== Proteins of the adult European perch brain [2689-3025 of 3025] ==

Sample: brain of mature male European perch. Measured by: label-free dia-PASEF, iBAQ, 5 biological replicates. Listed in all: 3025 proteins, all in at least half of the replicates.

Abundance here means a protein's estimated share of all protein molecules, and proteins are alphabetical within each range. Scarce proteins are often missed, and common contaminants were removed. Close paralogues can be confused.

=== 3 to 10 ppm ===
  NADH-ubiquinone oxidoreductase 75 kDa subunit, mitochondrial (A0A484BYD3)
  Lymphoid-restricted membrane protein (A0A484C480)
  Protein unc-79 homolog (A0A484C4E3)
  ERCC4 domain-containing protein (A0A484C916)
  Calponin-homology (CH) domain-containing protein (A0A484CAH3)
  Lysosomal-trafficking regulator (A0A484CAM2)
  Calponin-homology (CH) domain-containing protein (A0A484CAP2)
  FH2 domain-containing protein (A0A484CC99)
  PH domain-containing protein (A0A484CCN0)
  CSD domain-containing protein (A0A484CCT3)
  Myosin-9 (A0A484CKJ0)
  DNA helicase (A0A484CPB5)
  Uncharacterized protein (A0A484CQ49)
  LIM zinc-binding domain-containing protein (A0A484CQZ1)
  Nucleoprotein TPR (A0A484CUD3)
  Dynamin-like GTPase OPA1, mitochondrial (A0A484D070)
  CKK domain-containing protein (A0A484D072)
  Protein kinase domain-containing protein (A0A484D2C6)
  Retinoblastoma-like protein 2 (A0A484D3R4)
  Golgi apparatus protein 1 (A0A484D428)
  SEC7 domain-containing protein (A0A484D4B0)
  Uncharacterized protein (A0A484D625)
  Laminin subunit beta-2-like (A0A484D6Z0)
  Sema domain-containing protein (A0A484D700)
  Maestro heat-like repeat-containing protein family member 1 (A0A484D9P4)
  C2H2-type domain-containing protein (A0A484DA78)
  VWFC domain-containing protein (A0A484DFA0)
  Sulfatase N-terminal domain-containing protein (A0A484DFE0)
  Ankyrin-2-like (A0A484DL31)
  Ras and Rab interactor 2 (A0A484DMS0)
  Myosin-binding protein C, cardiac-type (A0A484DNG8)
  DNA helicase (A0A484DQA2)
  RWD domain-containing protein (A0A484DSR6)
  Metastasis-associated protein MTA3 (A0A6A5DPE2)
  BTAF1 RNA polymerase II, B-TFIID transcription factor-associated (A0A6A5DS06)
  Nucleoporin Nup133/Nup155-like N-terminal domain-containing protein (A0A6A5DTT8)
  acetyl-CoA carboxylase (A0A6A5DW48)
  Myosin motor domain-containing protein (A0A6A5DWM7)
  AAA+ ATPase domain-containing protein (A0A6A5DYU9)
  Calponin-homology (CH) domain-containing protein (A0A6A5DZF7)
  Receptor protein-tyrosine kinase (A0A6A5E1P3)
  Voltage-dependent T-type calcium channel subunit alpha (A0A6A5E1S8)
  EGF-like domain-containing protein (A0A6A5E642)
  Phospholipase (A0A6A5E7H1)
  Mitogen-activated protein kinase kinase kinase kinase (A0A6A5E8B1)
  Ubiquitin-like domain-containing protein (A0A6A5EB41)
  Calponin-homology (CH) domain-containing protein (A0A6A5EBK6)
  RAS guanyl-releasing protein 2 (A0A6A5ECU8)
  Multiple PDZ domain protein (A0A6A5EDB3)
  1-phosphatidylinositol 4,5-bisphosphate phosphodiesterase gamma (A0A6A5EDU1)
  Actinin alpha 3b (A0A6A5EDV7)
  Dystonin (A0A6A5EII9)
  acetyl-CoA carboxylase (A0A6A5EIJ5)
  Clathrin heavy chain (A0A6A5EJA9)
  Clathrin heavy chain (A0A6A5EKL5)
  SAM-dependent MTase RsmB/NOP-type domain-containing protein (A0A6A5EN59)
  VWFA domain-containing protein (A0A6A5EPR7)
  FYVE-type domain-containing protein (A0A6A5ERE1)
  RUN domain-containing protein (A0A6A5ERU8)
  Myomesin-2 (A0A6A5ETV8)
  N-acetyltransferase domain-containing protein (A0A6A5EUL8)
  Ras-GAP domain-containing protein (A0A6A5EYY9)
  Nuclear condensin complex subunit 3 C-terminal domain-containing protein (A0A6A5EZ39)
  Microtubule-actin cross-linking factor 1-like (A0A6A5EZN6)
  CARMIL C-terminal domain-containing protein (A0A6A5F025)
  TROVE domain-containing protein (A0A6A5F5Z3)
  Msx2-interacting protein (A0A6A5FCD8)
  SSD domain-containing protein (A0A6A5FH66)
  ABC transporter domain-containing protein (A0A6A5FH85)
  C2H2-type domain-containing protein (A0A6A5FHG4)
  Serpin domain-containing protein (A0A6A5FI59)
  von Willebrand factor D and EGF domain-containing protein (A0A6A5FIJ5)
  Rootletin-like coiled-coil domain-containing protein (A0A6A5FLX2)
  Myosin-9 (A0A6A5FMA8)
  Myosin motor domain-containing protein (A0A6A5FNC6)
  C2 domain-containing protein (A0A6A5FQF3)
  Tower domain-containing protein (EPR50_G00022720)
  Double-strand break repair protein (EPR50_G00025770)
  DUF3715 domain-containing protein (EPR50_G00045210)
  Anaphylatoxin-like domain-containing protein (EPR50_G00058200)
  NTR domain-containing protein (EPR50_G00066000)
  FYVE, RhoGEF and PH domain-containing protein 6 (EPR50_G00087100)
  Trichohyalin-like (EPR50_G00114490)
  Poly [ADP-ribose] polymerase (EPR50_G00120620)
  PCI domain-containing protein (EPR50_G00121030)
  Actin interacting protein 3-like C-terminal domain-containing protein (EPR50_G00159870)
  ARID domain-containing protein (EPR50_G00176470)
  CEP170 C-terminal domain-containing protein (EPR50_G00192720)
  RabBD domain-containing protein (EPR50_G00223560)
  SET binding factor 1 (EPR50_G00234110)
  VPS9 domain-containing protein (EPR50_G00241290)
  Anaphase-promoting complex subunit 4-like WD40 domain-containing protein (PFLUV_G00000390)
  BTB/POZ domain-containing protein (PFLUV_G00007440)
  Collagen IV NC1 domain-containing protein (PFLUV_G00015570)
  PDZ domain-containing protein (PFLUV_G00017430)
  Zinc finger piccolo-type domain-containing protein (PFLUV_G00044870)
  DNA helicase (PFLUV_G00049400)
  Bromodomain adjacent to zinc finger domain protein 2A (PFLUV_G00056170)
  Tankyrase 1-binding protein C-terminal domain-containing protein (PFLUV_G00068250)
  AAA+ ATPase domain-containing protein (PFLUV_G00082060)
  Virilizer N-terminal domain-containing protein (PFLUV_G00084690)
  RING-type domain-containing protein (PFLUV_G00090880)
  Thyroglobulin (PFLUV_G00091540)
  Spatacsin C-terminal domain-containing protein (PFLUV_G00093750)
  Calponin-homology (CH) domain-containing protein (PFLUV_G00106950)
  DUF4592 domain-containing protein (PFLUV_G00117410)
  Uncharacterized protein (PFLUV_G00126330)
  Eukaryotic translation initiation factor 4 gamma 1-like (PFLUV_G00136160)
  Collagen IV NC1 domain-containing protein (PFLUV_G00146220)
  Bromo domain-containing protein (PFLUV_G00193920)
  Complement component C6 (PFLUV_G00198690)
  Myb-like domain-containing protein (PFLUV_G00208370)
  Srp40 C-terminal domain-containing protein (PFLUV_G00224750)
  ALMS motif domain-containing protein (PFLUV_G00229310)
  Serine/threonine-protein kinase ATR (PFLUV_G00231310)
  Helicase ATP-binding domain-containing protein (PFLUV_G00240140)
  DNA topoisomerase 2 (PFLUV_G00245220)

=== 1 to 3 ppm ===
  Transformation/transcription domain-associated protein (A0A484C340)
  Doublecortin domain-containing protein (A0A484C5D7)
  Uncharacterized protein (A0A484C7B9)
  Phosphoinositide phospholipase C (A0A484C7M5)
  Calponin-homology (CH) domain-containing protein (A0A484C972)
  EGF-like domain-containing protein (A0A484CAF9)
  C2 domain-containing protein (A0A484CAH5)
  PH domain-containing protein (A0A484CCR1)
  ASD2 domain-containing protein (A0A484CEF9)
  Vitellogenin domain-containing protein (A0A484CF85)
  UBC core domain-containing protein (A0A484CGF5)
  DUF4683 domain-containing protein (A0A484CIJ9)
  non-specific serine/threonine protein kinase (A0A484CIL2)
  E3 ubiquitin-protein ligase HERC1 (A0A484CJH0)
  Down syndrome cell adhesion molecule a (A0A484CLG3)
  Ryanodine receptor 1 (A0A484CM94)
  Protein furry homolog (A0A484CN59)
  Rho-associated protein kinase (A0A484CQ27)
  CUB and sushi domain-containing protein 2 (A0A484CQV8)
  Ig-like domain-containing protein (A0A484CSK5)
  Centromere protein J C-terminal domain-containing protein (A0A484CUN7)
  Cadherin domain-containing protein (A0A484CV83)
  Dedicator of cytokinesis protein 9 (A0A484CV92)
  EGF-like domain-containing protein (A0A484CVF5)
  Unconventional myosin-X-like (A0A484CVR3)
  Protein kinase domain-containing protein (A0A484CW18)
  poly(A)-specific ribonuclease (A0A484CXP4)
  Centrosomal protein of 135 kDa (A0A484CYT9)
  HECT-type E3 ubiquitin transferase (A0A484CZP6)
  Protein furry homolog-like (A0A484CZV0)
  C2 domain-containing protein (A0A484D001)
  RING-type E3 ubiquitin transferase (A0A484D0G8)
  Titin (A0A484D286)
  HECT-type E3 ubiquitin transferase (A0A484D5M6)
  [histone H3]-lysine(4) N-methyltransferase (A0A484D7D2)
  Protein 4.1 (A0A484D935)
  AAA+ ATPase domain-containing protein (A0A484D9L0)
  Peptidase M12B domain-containing protein (A0A484DBV1)
  WD repeat and FYVE domain containing 3 (A0A484DDC2)
  non-specific serine/threonine protein kinase (A0A484DG44)
  Protein furry homolog (A0A484DGS8)
  Rho guanine nucleotide exchange factor 12 (A0A484DIC9)
  Ubiquitin-like domain-containing protein (A0A484DIK7)
  Nucleosome-remodeling factor subunit BPTF (A0A484DL77)
  Multiple PDZ domain protein (A0A484DLR6)
  Dynamin-binding protein (A0A484DM64)
  Peptidase M12B domain-containing protein (A0A484DMW7)
  non-specific serine/threonine protein kinase (A0A484DP59)
  HECT domain-containing protein (A0A484DPZ0)
  RAVE complex protein Rav1 C-terminal domain-containing protein (A0A484DQ62)
  Rho GTPase-activating protein 21 (A0A6A5DPG4)
  Pecanex-like protein (A0A6A5DQD4)
  Centrosomin N-terminal motif 1 domain-containing protein (A0A6A5DUC6)
  C2 NT-type domain-containing protein (A0A6A5DXJ9)
  Desmoplakin SH3 domain-containing protein (A0A6A5DY47)
  AAA+ ATPase domain-containing protein (A0A6A5DZL4)
  Dedicator of cytokinesis protein 1 (A0A6A5E0I6)
  Myomesin-1 (A0A6A5E248)
  RCR-type E3 ubiquitin transferase (A0A6A5E2C9)
  PH domain-containing protein (A0A6A5E2G6)
  DNA helicase (A0A6A5E3K6)
  Myelin transcription factor 1 domain-containing protein (A0A6A5E3V1)
  Pentacotripeptide-repeat region of PRORP domain-containing protein (A0A6A5E4L8)
  ATP-citrate synthase (A0A6A5E5H9)
  Cadherin domain-containing protein (A0A6A5E715)
  FAT atypical cadherin 3b (A0A6A5E732)
  PRKR-like endoplasmic reticulum kinase (A0A6A5E825)
  DUF4549 domain-containing protein (A0A6A5E8E2)
  Intersectin-1 (A0A6A5E8G8)
  Proteasome activator complex subunit 4 C-terminal domain-containing protein (A0A6A5EAH7)
  FERM domain-containing protein (A0A6A5EBX3)
  Dynamin-binding protein (A0A6A5ED24)
  E3 ubiquitin-protein ligase UBR5 (A0A6A5EDX1)
  Zinc finger FYVE domain-containing protein 26 (A0A6A5EEV3)
  Neurobeachin-like protein 2 (A0A6A5EF27)
  Integrator complex subunit 1 RPB2-binding domain-containing protein (A0A6A5EFW2)
  Ankyrin-3-like (A0A6A5EHU8)
  Fas-binding factor 1 C-terminal domain-containing protein (A0A6A5EK21)
  Neuroblastoma-amplified sequence (A0A6A5EKJ0)
  Integrase catalytic domain-containing protein (A0A6A5EMG3)
  ATP-dependent RNA helicase DHX29 (A0A6A5ENV3)
  Kinesin motor domain-containing protein (A0A6A5EQB4)
  DNA-directed RNA polymerase subunit (A0A6A5EQN3)
  Ryanodine receptor 3 (A0A6A5ERV9)
  DNA repair protein REV1 (A0A6A5EU27)
  UDP-N-acetylglucosamine--peptide N-acetylglucosaminyltransferase 110 kDa subunit (A0A6A5EU65)
  Nuclear mitotic apparatus protein 1 N-terminal hook domain-containing protein (A0A6A5EW19)
  Cilia- and flagella-associated protein 91 (A0A6A5EWB9)
  Teneurin-4 (A0A6A5EYW1)
  SET domain-containing protein (A0A6A5EZ46)
  Unc-13 homolog A (A0A6A5F0W3)
  Dopey N-terminal domain-containing protein (A0A6A5F1W3)
  Collagen IV NC1 domain-containing protein (A0A6A5F1Y9)
  ceramidase (A0A6A5F1Z2)
  Neurabin-1-like (A0A6A5F2W9)
  Obscurin (A0A6A5F596)
  Centrosomal protein of 290kDa coiled-coil region domain-containing protein (A0A6A5F5U0)
  F5/8 type C domain-containing protein (A0A6A5F608)
  Titin (A0A6A5F683)
  Fanconi anaemia group A protein N-terminal domain-containing protein (A0A6A5F6C3)
  UBR-type domain-containing protein (A0A6A5F704)
  FAT atypical cadherin 2 (A0A6A5F7G2)
  Rho-GAP domain-containing protein (A0A6A5F8B1)
  Pleckstrin homology domain-containing family G member 4B (A0A6A5F958)
  HMG box domain-containing protein (A0A6A5F9X9)
  Tensin-2-like (A0A6A5FAK6)
  FYVE, RhoGEF and PH domain-containing protein 4 (A0A6A5FCN5)
  Plectin-like (A0A6A5FD58)
  non-specific protein-tyrosine kinase (A0A6A5FDE6)
  Spectrin beta chain (A0A6A5FDZ8)
  Otogelin-like protein (A0A6A5FEF5)
  DMAP1-binding domain-containing protein (A0A6A5FHP9)
  UBA domain-containing protein (A0A6A5FIC3)
  Nuclear receptor corepressor 2 (A0A6A5FJ33)
  Phosphatidylinositol-3-phosphate phosphatase (A0A6A5FJD7)
  Cytoplasmic dynein 2 heavy chain 1 (A0A6A5FKE8)
  Kinesin motor domain-containing protein (A0A6A5FKL3)
  Alpha-protein kinase 3 (A0A6A5FKN4)
  S1 motif domain-containing protein (A0A6A5FLW2)
  C2H2-type domain-containing protein (A0A6A5FM79)
  Nck-associated protein 1-like (A0A6A5FMA0)
  [Histone H3]-dimethyl-L-lysine(36) demethylase (A0A6A5FMH5)
  Calponin-homology (CH) domain-containing protein (A0A6A5FNF7)
  DNA polymerase theta (A0A6A5FQ90)
  Roundabout, axon guidance receptor, homolog 1 (Drosophila) (A0A6A5FRB5)
  Structural maintenance of chromosomes protein (A0A6A5FRK4)
  Cadherin domain-containing protein (A0A6A5FS53)
  Teneurin-3-like (A0A6A5FSK1)
  AAA+ ATPase domain-containing protein (A0A6A5FSM2)
  ADAMTS-like protein 3 (EPR50_G00001180)
  PDZ domain-containing protein (EPR50_G00030240)
  Collagen alpha-1(VII) chain-like (EPR50_G00040080)
  C2 DOCK-type domain-containing protein (EPR50_G00051830)
  Collagen alpha-6(VI) chain (EPR50_G00058770)
  PDZ domain-containing protein (EPR50_G00064530)
  Msx2-interacting protein (EPR50_G00079470)
  Sema domain-containing protein (EPR50_G00086490)
  Microtubule-associated protein 1A (EPR50_G00090880)
  Ciliary rootlet coiled-coil, rootletin family member 2 (EPR50_G00093600)
  Unconventional myosin-IXb (EPR50_G00099020)
  Obscurin (EPR50_G00099190)
  Rab-GAP TBC domain-containing protein (EPR50_G00102830)
  Uncharacterized protein (EPR50_G00103120)
  LIM zinc-binding domain-containing protein (EPR50_G00109430)
  Titin (EPR50_G00113250)
  SAM domain-containing protein (EPR50_G00157170)
  Myosin-11 (EPR50_G00162150)
  Laminin G domain-containing protein (EPR50_G00167550)
  ZZ-type domain-containing protein (EPR50_G00188590)
  UDENN domain-containing protein (EPR50_G00198010)
  Zonadhesin (EPR50_G00199520)
  Spectrin beta chain, non-erythrocytic 5 (EPR50_G00201240)
  Kinesin motor domain-containing protein (EPR50_G00207010)
  Pleckstrin homology domain-containing family H member 1 (EPR50_G00207140)
  Vitellogenin domain-containing protein (EPR50_G00209770)
  DNA-dependent protein kinase catalytic subunit (EPR50_G00222490)
  CARD domain-containing protein (EPR50_G00235830)
  Striated muscle preferentially expressed protein kinase-like (EPR50_G00238740)
  Dystrophin (EPR50_G00239200)
  PDZ domain-containing protein (PFLUV_G00002720)
  B-block binding subunit of TFIIIC domain-containing protein (PFLUV_G00004270)
  Myosin motor domain-containing protein (PFLUV_G00004650)
  Polycystin-1 (PFLUV_G00005700)
  Desmoplakin SH3 domain-containing protein (PFLUV_G00007240)
  N-acetylated alpha-linked acidic dipeptidase 2 (PFLUV_G00021130)
  MPN domain-containing protein (PFLUV_G00021830)
  [histone H3]-lysine(4) N-methyltransferase (PFLUV_G00022030)
  C2 domain-containing protein (PFLUV_G00029300)
  Usherin (PFLUV_G00034130)
  Golgin subfamily B member 1-like (PFLUV_G00036960)
  Dynein heavy chain 1, axonemal (PFLUV_G00040240)
  RING-type domain-containing protein (PFLUV_G00047060)
  Rap-GAP domain-containing protein (PFLUV_G00051870)
  AAA+ ATPase domain-containing protein (PFLUV_G00058120)
  Serine/threonine-protein kinase TOR (PFLUV_G00061920)
  Hemicentin-2 (PFLUV_G00065170)
  CAP-Gly domain-containing protein (PFLUV_G00070900)
  VWFA domain-containing protein (PFLUV_G00091120)
  NTR domain-containing protein (PFLUV_G00092310)
  Protein piccolo-like (PFLUV_G00096910)
  HECT domain-containing protein (PFLUV_G00102600)
  MYND-type domain-containing protein (PFLUV_G00107200)
  Protocadherin Fat 4 (PFLUV_G00126760)
  Actin interacting protein 3-like C-terminal domain-containing protein (PFLUV_G00129640)
  AAA+ ATPase domain-containing protein (PFLUV_G00133920)
  THAP-type domain-containing protein (PFLUV_G00136320)
  Telomere-associated protein Rif1 N-terminal domain-containing protein (PFLUV_G00149020)
  Trichohyalin-like (PFLUV_G00150220)
  Uncharacterized protein (PFLUV_G00163880)
  Peroxisome proliferator-activated receptor gamma coactivator 1-alpha (PFLUV_G00165050)
  Glutamate receptor (PFLUV_G00173180)
  USP domain-containing protein (PFLUV_G00177210)
  DUF4211 domain-containing protein (PFLUV_G00182610)
  Myosin motor domain-containing protein (PFLUV_G00194140)
  Cilia- and flagella-associated protein 44 (PFLUV_G00198560)
  CHAT domain-containing protein (PFLUV_G00205230)
  Midasin (PFLUV_G00208380)
  Kinesin motor domain-containing protein (PFLUV_G00210150)
  NTR domain-containing protein (PFLUV_G00219060)
  SEC7 domain-containing protein (PFLUV_G00219800)
  Ryanodine receptor 2 (PFLUV_G00221680)
  KASH domain-containing protein (PFLUV_G00228610)
  Bridge-like lipid transfer protein family member 1 C-terminal domain-containing protein (PFLUV_G00235970)
  Mitogen-activated protein kinase binding protein 1 (PFLUV_G00237920)
  Ryanodine receptor 2 (PFLUV_G00248770)
  Mif2/CENP-C cupin domain-containing protein (PFLUV_G00256240)

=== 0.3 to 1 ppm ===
  EF-hand domain-containing protein (A0A6A5E1A8)
  SH3 domain-containing protein (A0A6A5EKR7)
  Vitellogenin domain-containing protein (A0A6A5ERL8)
  Vitellogenin domain-containing protein (A0A6A5EZF6)
  Inositol 1,4,5-trisphosphate receptor (A0A6A5FEX1)
  Usherin (EPR50_G00006290) [A0A484DQ17]
  Titin (EPR50_G00113850) [A0A484CUS5]
  KASH domain-containing protein (EPR50_G00209350) [A0A484CC74]
  Hydrocephalus-inducing protein homolog (PFLUV_G00102900) [A0A6A5FFT1]
  Titin (PFLUV_G00150350) [A0A6A5EXH0]
  Titin-like (PFLUV_G00150840) [A0A6A5F2V4]
  C2H2-type domain-containing protein (PFLUV_G00155450) [A0A6A5EKT8]
  Vitellogenin domain-containing protein (PFLUV_G00228560) [A0A6A5DXH9]
  PH domain-containing protein (PFLUV_G00237570) [A0A6A5E807]